# RPS18B (Small ribosomal subunit protein uS13B), Saccharomyces cerevisiae

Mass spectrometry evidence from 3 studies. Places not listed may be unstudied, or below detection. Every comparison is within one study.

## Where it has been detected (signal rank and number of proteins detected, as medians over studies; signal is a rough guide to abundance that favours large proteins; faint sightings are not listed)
• yeast bread (Triticum aestivum with Saccharomyces cerevisiae) [rank 290 of 1400 (1 study)]

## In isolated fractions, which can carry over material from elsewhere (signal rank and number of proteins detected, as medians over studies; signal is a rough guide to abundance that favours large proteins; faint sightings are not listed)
• cultured cells, chromatin [rank 98 of 4000 (1 study)]

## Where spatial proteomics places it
• ribosome [yeast cells]